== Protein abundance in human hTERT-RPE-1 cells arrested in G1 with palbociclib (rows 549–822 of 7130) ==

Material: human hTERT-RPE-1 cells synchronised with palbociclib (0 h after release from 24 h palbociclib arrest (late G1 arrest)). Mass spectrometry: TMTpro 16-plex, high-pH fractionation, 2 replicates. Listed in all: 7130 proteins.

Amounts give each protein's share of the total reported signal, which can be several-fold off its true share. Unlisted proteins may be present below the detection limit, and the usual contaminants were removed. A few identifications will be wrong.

Rank	Symbol	Description	Abundance (%)
549	YLPM1	YLP motif-containing protein 1	0.037
550	NQO1	NAD(P)H dehydrogenase [quinone] 1	0.037
551	EIF4G3	Eukaryotic translation initiation factor 4 gamma 3	0.037
552	LETM1	Mitochondrial proton/calcium exchanger protein	0.037
553	LRRFIP1	Leucine-rich repeat flightless-interacting protein 1	0.037
554	MARCKS	Myristoylated alanine-rich C-kinase substrate	0.037
555	RPL13	Large ribosomal subunit protein eL13	0.037
556	ILF2	Interleukin enhancer-binding factor 2	0.037
557	LMNB2	Lamin-B2	0.037
558	HNRNPA3	Heterogeneous nuclear ribonucleoprotein A3	0.037
559	DNMBP	Dynamin-binding protein	0.037
560	HPCAL1	Hippocalcin-like protein 1	0.037
561	EIF4B	Eukaryotic translation initiation factor 4B	0.037
562	IPO4	Importin-4	0.036
563	CPNE3	Copine-3	0.036
564	GLUD1	Glutamate dehydrogenase 1, mitochondrial	0.036
565	ITPR3	Inositol 1,4,5-trisphosphate-gated calcium channel ITPR3	0.036
566	NDUFS1	NADH-ubiquinone oxidoreductase 75 kDa subunit, mitochondrial	0.036
567	RBM14	RNA-binding protein 14	0.036
568	ZNF638	Zinc finger protein 638	0.036
569	UFL1	E3 UFM1-protein ligase 1	0.036
570	NARS1	Asparagine--tRNA ligase, cytoplasmic	0.036
571	CAPZB	F-actin-capping protein subunit beta	0.036
572	AIMP1	Aminoacyl tRNA synthase complex-interacting multifunctional protein 1	0.036
573	TRIP12	E3 ubiquitin-protein ligase TRIP12	0.036
574	SRPRA	Signal recognition particle receptor subunit alpha	0.036
575	NAT10	RNA cytidine acetyltransferase	0.036
576	CNDP2	Cytosolic non-specific dipeptidase	0.036
577	YWHAB	14-3-3 protein beta/alpha	0.036
578	TXLNA	Alpha-taxilin	0.036
579	TNPO1	Transportin-1	0.036
580	PGM2	Phosphopentomutase	0.036
581	EIF3E	Eukaryotic translation initiation factor 3 subunit E	0.036
582	BAG3	BAG family molecular chaperone regulator 3	0.036
583	EIF5	Eukaryotic translation initiation factor 5	0.036
584	KLC1	Kinesin light chain 1	0.036
585	BIN1	Myc box-dependent-interacting protein 1	0.036
586	STRAP	Serine-threonine kinase receptor-associated protein	0.036
587	EHD4	EH domain-containing protein 4	0.036
588	HARS1	Histidine--tRNA ligase, cytoplasmic	0.036
589	MCM7	DNA replication licensing factor MCM7	0.036
590	SF3A1	Splicing factor 3A subunit 1	0.036
591	CSRP1	Cysteine and glycine-rich protein 1	0.035
592	XRN2	5'-3' exoribonuclease 2	0.035
593	NUP153	Nuclear pore complex protein Nup153	0.035
594	HSPE1	10 kDa heat shock protein, mitochondrial	0.035
595	DNAJC7	DnaJ homolog subfamily C member 7	0.035
596	MPRIP	Myosin phosphatase Rho-interacting protein	0.035
597	SRP68	Signal recognition particle subunit SRP68	0.035
598	PTBP1	Polypyrimidine tract-binding protein 1	0.035
599	ERC1	ELKS/Rab6-interacting/CAST family member 1	0.035
600	ZYX	Zyxin	0.035
601	LUZP1	Leucine zipper protein 1	0.035
602	PHGDH	D-3-phosphoglycerate dehydrogenase	0.035
603	RAD23B	UV excision repair protein RAD23 homolog B	0.035
604	PPFIBP1	Liprin-beta-1	0.035
605	RPS16	Small ribosomal subunit protein uS9	0.035
606	HK2	Hexokinase-2	0.035
607	FUBP1	Far upstream element-binding protein 1	0.035
608	RPS8	Small ribosomal subunit protein eS8	0.035
609	RCN1	Reticulocalbin-1	0.035
610	ATP6V1A	V-type proton ATPase catalytic subunit A	0.035
611	PARK7	Parkinson disease protein 7	0.035
612	NUP133	Nuclear pore complex protein Nup133	0.035
613	SUGT1	Protein SGT1 homolog	0.035
614	IPO9	Importin-9	0.034
615	PSMC5	26S proteasome regulatory subunit 8	0.034
616	PALM2AKAP2	PALM2-AKAP2 fusion protein	0.034
617	FERMT2	Fermitin family homolog 2	0.034
618	ABCF1	ATP-binding cassette sub-family F member 1	0.034
619	PSMA5	Proteasome subunit alpha type-5	0.034
620	CAPRIN1	Caprin-1	0.034
621	PAK2	Serine/threonine-protein kinase PAK 2	0.034
622	PSMD4	26S proteasome non-ATPase regulatory subunit 4	0.034
623	SLC25A3	Solute carrier family 25 member 3	0.034
624	ALDH7A1	Alpha-aminoadipic semialdehyde dehydrogenase	0.034
625	POLR2A	DNA-directed RNA polymerase II subunit RPB1	0.034
626	H1-4	Histone H1.4	0.034
627	SH3BP4	SH3 domain-binding protein 4	0.034
628	TWF2	Twinfilin-2	0.034
629	PFAS	Phosphoribosylformylglycinamidine synthase	0.034
630	ATP6V1B2	V-type proton ATPase subunit B, brain isoform	0.034
631	PLAA	Phospholipase A-2-activating protein	0.034
632	WDR44	WD repeat-containing protein 44	0.034
633	EIF2S2	Eukaryotic translation initiation factor 2 subunit 2	0.034
634	NRDC	Nardilysin	0.033
635	EFL1	Elongation factor-like GTPase 1	0.033
636	PDLIM4	PDZ and LIM domain protein 4	0.033
637	TXNDC5	Thioredoxin domain-containing protein 5	0.033
638	ATXN10	Ataxin-10	0.033
639	PSMD12	26S proteasome non-ATPase regulatory subunit 12	0.033
640	RUVBL1	RuvB-like 1	0.033
641	ILK	Scaffold protein ILK	0.033
642	ARHGAP1	Rho GTPase-activating protein 1	0.033
643	SEC16A	Protein transport protein Sec16A	0.033
644	HP1BP3	Heterochromatin protein 1-binding protein 3	0.033
645	RPS6	Small ribosomal subunit protein eS6	0.033
646	FNDC3B	Fibronectin type III domain-containing protein 3B	0.033
647	MCM5	DNA replication licensing factor MCM5	0.033
648	CYB5R3	NADH-cytochrome b5 reductase 3	0.033
649	TMF1	TATA element modulatory factor	0.033
650	PXN	Paxillin	0.033
651	GOLGA2	Golgin subfamily A member 2	0.033
652	PSIP1	PC4 and SFRS1-interacting protein	0.033
653	MCM3	DNA replication licensing factor MCM3	0.033
654	SUPT6H	Transcription elongation factor SPT6	0.033
655	UQCRC1	Cytochrome b-c1 complex subunit 1, mitochondrial	0.033
656	CHD4	Chromodomain-helicase-DNA-binding protein 4	0.033
657	CDC42	Cell division control protein 42 homolog	0.033
658	EIF2S1	Eukaryotic translation initiation factor 2 subunit 1	0.033
659	S100A6	Protein S100-A6	0.033
660	BTF3	Transcription factor BTF3	0.033
661	EPS15L1	Epidermal growth factor receptor substrate 15-like 1	0.032
662	RPS17	Small ribosomal subunit protein eS17	0.032
663	SKIC3	Superkiller complex protein 3	0.032
664	CDC42BPB	Serine/threonine-protein kinase MRCK beta	0.032
665	GALNT7	N-acetylgalactosaminyltransferase 7	0.032
666	LAP3	Cytosol aminopeptidase	0.032
667	SWAP70	Switch-associated protein 70	0.032
668	RNPEP	Aminopeptidase B	0.032
669	SCP2	Sterol carrier protein 2	0.032
670	ARHGEF1	Rho guanine nucleotide exchange factor 1	0.032
671	ATXN2L	Ataxin-2-like protein	0.032
672	AKR1B1	Aldo-keto reductase family 1 member B1	0.032
673	ADSS2	Adenylosuccinate synthetase isozyme 2	0.032
674	TBC1D2	TBC1 domain family member 2A	0.032
675	NANS	N-acetylneuraminate-9-phosphate synthase	0.032
676	HBS1L	HBS1-like protein	0.032
677	RPS15	Small ribosomal subunit protein uS19	0.032
678	TBC1D4	TBC1 domain family member 4	0.032
679	TPD52L2	Tumor protein D54	0.032
680	SMS	Spermine synthase	0.032
681	EIF3G	Eukaryotic translation initiation factor 3 subunit G	0.032
682	RSL1D1	Ribosomal L1 domain-containing protein 1	0.032
683	DARS1	Aspartate--tRNA ligase, cytoplasmic	0.032
684	ECHS1	Enoyl-CoA hydratase, mitochondrial	0.032
685	AFDN	Afadin	0.032
686	MICAL2	[F-actin]-monooxygenase MICAL2	0.032
687	RAP1GDS1	Rap1 GTPase-GDP dissociation stimulator 1	0.032
688	HOOK3	Protein Hook homolog 3	0.032
689	CLASP1	CLIP-associating protein 1	0.032
690	XPNPEP1	Xaa-Pro aminopeptidase 1	0.032
691	OPA1	Dynamin-like GTPase OPA1, mitochondrial	0.032
692	EXOSC10	Exosome complex component 10	0.032
693	MTOR	Serine/threonine-protein kinase mTOR	0.032
694	MAP2	Microtubule-associated protein 2	0.032
695	POLR1A	DNA-directed RNA polymerase I subunit RPA1	0.032
696	SON	Protein SON	0.032
697	NOP2	28S rRNA (cytosine(4447)-C(5))-methyltransferase	0.032
698	PDS5A	Sister chromatid cohesion protein PDS5 homolog A	0.032
699	PYGL	Glycogen phosphorylase, liver form	0.032
700	PAPSS2	Bifunctional 3'-phosphoadenosine 5'-phosphosulfate synthase 2	0.031
701	HSPA4L	Heat shock 70 kDa protein 4L	0.031
702	FYCO1	FYVE and coiled-coil domain-containing protein 1	0.031
703	FUS	RNA-binding protein FUS	0.031
704	CUL3	Cullin-3	0.031
705	ANKLE2	Ankyrin repeat and LEM domain-containing protein 2	0.031
706	CAPNS1	Calpain small subunit 1	0.031
707	PRMT1	Protein arginine N-methyltransferase 1	0.031
708	PLXNB2	Plexin-B2	0.031
709	CD2AP	CD2-associated protein	0.031
710	SRSF1	Serine/arginine-rich splicing factor 1	0.031
711	GSTO1	Glutathione S-transferase omega-1	0.031
712	FKBP10	Peptidyl-prolyl cis-trans isomerase FKBP10	0.031
713	PTGES3	Prostaglandin E synthase 3	0.031
714	SVIL	Supervillin	0.031
715	ADK	Adenosine kinase	0.031
716	RAB7A	Ras-related protein Rab-7a	0.031
717	PDLIM7	PDZ and LIM domain protein 7	0.031
718	TBCD	Tubulin-specific chaperone D	0.031
719	CAV1	Caveolin-1	0.031
720	SH3KBP1	SH3 domain-containing kinase-binding protein 1	0.031
721	EIF2S3	Eukaryotic translation initiation factor 2 subunit 3	0.031
722	DNAJB1	DnaJ homolog subfamily B member 1	0.031
723	DYNC1LI1	Cytoplasmic dynein 1 light intermediate chain 1	0.031
724	LONP1	Lon protease homolog, mitochondrial	0.031
725	ARPC5	Actin-related protein 2/3 complex subunit 5	0.031
726	MYO9B	Unconventional myosin-IXb	0.031
727	MSH2	DNA mismatch repair protein Msh2	0.031
728	RAB3GAP2	Rab3 GTPase-activating protein non-catalytic subunit	0.031
729	GPD2	Glycerol-3-phosphate dehydrogenase, mitochondrial	0.031
730	DHX36	ATP-dependent DNA/RNA helicase DHX36	0.031
731	DDX18	ATP-dependent RNA helicase DDX18	0.031
732	POLR2B	DNA-directed RNA polymerase II subunit RPB2	0.031
733	PSME3	Proteasome activator complex subunit 3	0.03
734	STAM	Signal transducing adapter molecule 1	0.03
735	PAFAH1B1	Platelet-activating factor acetylhydrolase IB subunit beta	0.03
736	TNPO3	Transportin-3	0.03
737	TUBA1C	Tubulin alpha-1C chain	0.03
738	CDC37	Hsp90 co-chaperone Cdc37	0.03
739	NBAS	NBAS subunit of NRZ tethering complex	0.03
740	FKBP4	Peptidyl-prolyl cis-trans isomerase FKBP4	0.03
741	SERPINB2	Plasminogen activator inhibitor 2	0.03
742	PHLDB1	Pleckstrin homology-like domain family B member 1	0.03
743	DDOST	Dolichyl-diphosphooligosaccharide--protein glycosyltransferase 48 kDa subunit	0.03
744	FABP5	Fatty acid-binding protein 5	0.03
745	ADH5	Alcohol dehydrogenase class-3	0.03
746	ARF4	ADP-ribosylation factor 4	0.03
747	MTR	Methionine synthase	0.03
748	NUP98	Nuclear pore complex protein Nup98-Nup96	0.03
749	ENSEMBL:ENSBTAP00000032840	(Bos taurus) similar to apolipoprotein B, partial	0.03
750	ABCF2	ATP-binding cassette sub-family F member 2	0.03
751	MTHFD1L	Monofunctional C1-tetrahydrofolate synthase, mitochondrial	0.03
752	NFKB2	Nuclear factor NF-kappa-B p100 subunit	0.03
753	TRIOBP	TRIO and F-actin-binding protein	0.03
754	ARPC4	Actin-related protein 2/3 complex subunit 4	0.03
755	LTN1	E3 ubiquitin-protein ligase listerin	0.03
756	MCM6	DNA replication licensing factor MCM6	0.03
757	COMT	Catechol O-methyltransferase	0.03
758	ATP2B4	Plasma membrane calcium-transporting ATPase 4	0.03
759	ELAVL1	ELAV-like protein 1	0.03
760	UBASH3B	Ubiquitin-associated and SH3 domain-containing protein B	0.03
761	RAB3GAP1	Rab3 GTPase-activating protein catalytic subunit	0.03
762	EIF3D	Eukaryotic translation initiation factor 3 subunit D	0.03
763	GLS	Glutaminase kidney isoform, mitochondrial	0.029
764	AHSA1	Activator of 90 kDa heat shock protein ATPase homolog 1	0.029
765	PLCB4	1-phosphatidylinositol 4,5-bisphosphate phosphodiesterase beta-4	0.029
766	SYNE2	Nesprin-2	0.029
767	IFI16	Gamma-interferon-inducible protein 16	0.029
768	SRSF3	Serine/arginine-rich splicing factor 3	0.029
769	RPN2	Dolichyl-diphosphooligosaccharide--protein glycosyltransferase subunit 2	0.029
770	TES	Testin	0.029
771	COPE	Coatomer subunit epsilon	0.029
772	H1-5	Histone H1.5	0.029
773	UBA2	SUMO-activating enzyme subunit 2	0.029
774	PSMD6	26S proteasome non-ATPase regulatory subunit 6	0.029
775	KHDRBS1	KH domain-containing, RNA-binding, signal transduction-associated protein 1	0.029
776	P4HA1	Prolyl 4-hydroxylase subunit alpha-1	0.029
777	DPP3	Dipeptidyl peptidase 3	0.029
778	ANP32E	Acidic leucine-rich nuclear phosphoprotein 32 family member E	0.029
779	NUCB2	Nucleobindin-2	0.029
780	RPL30	Large ribosomal subunit protein eL30	0.029
781	XPO5	Exportin-5	0.029
782	TOMM70	Mitochondrial import receptor subunit TOM70	0.029
783	ALDH9A1	4-trimethylaminobutyraldehyde dehydrogenase	0.029
784	PICALM	Phosphatidylinositol-binding clathrin assembly protein	0.029
785	PABPC4	Polyadenylate-binding protein 4	0.029
786	RPL8	Large ribosomal subunit protein uL2	0.029
787	CDH2	Cadherin-2	0.029
788	TCERG1	Transcription elongation regulator 1	0.029
789	NHERF1	Na(+)/H(+) exchange regulatory cofactor NHE-RF1	0.029
790	SBDS	Ribosome maturation protein SBDS	0.029
791	ENO2	Gamma-enolase	0.029
792	ECI2	Enoyl-CoA delta isomerase 2	0.029
793	ESYT2	Extended synaptotagmin-2	0.029
794	CAT	Catalase	0.029
795	CMPK1	UMP-CMP kinase	0.029
796	APEH	Acylamino-acid-releasing enzyme	0.029
797	RPL15	Large ribosomal subunit protein eL15	0.029
798	DDX23	Probable ATP-dependent RNA helicase DDX23	0.029
799	MAPRE1	Microtubule-associated protein RP/EB family member 1	0.028
800	TJP2	Tight junction protein 2	0.028
801	SYNJ2	Synaptojanin-2	0.028
802	IGF2BP3	Insulin-like growth factor 2 mRNA-binding protein 3	0.028
803	PTPN23	Tyrosine-protein phosphatase non-receptor type 23	0.028
804	ATP6V1C1	V-type proton ATPase subunit C 1	0.028
805	SDHA	Succinate dehydrogenase [ubiquinone] flavoprotein subunit, mitochondrial	0.028
806	ACAT1	Acetyl-CoA acetyltransferase, mitochondrial	0.028
807	APEX1	DNA repair nuclease/redox regulator APEX1	0.028
808	ZFR	Zinc finger RNA-binding protein	0.028
809	FUBP3	Far upstream element-binding protein 3	0.028
810	AFAP1	Actin filament-associated protein 1	0.028
811	COPS4	COP9 signalosome complex subunit 4	0.028
812	RAN	GTP-binding nuclear protein Ran	0.028
813	SMARCC1	SWI/SNF complex subunit SMARCC1	0.028
814	ACSL4	Long-chain-fatty-acid--CoA ligase 4	0.028
815	PLOD1	Procollagen-lysine,2-oxoglutarate 5-dioxygenase 1	0.028
816	STAU1	Double-stranded RNA-binding protein Staufen homolog 1	0.028
817	LPCAT2	Lysophosphatidylcholine acyltransferase 2	0.028
818	DGKA	Diacylglycerol kinase alpha	0.028
819	STT3A	Dolichyl-diphosphooligosaccharide--protein glycosyltransferase subunit STT3A	0.028
820	NUP214	Nuclear pore complex protein Nup214	0.028
821	ITGB5	Integrin beta-5	0.028
822	CLGN	Calmegin	0.028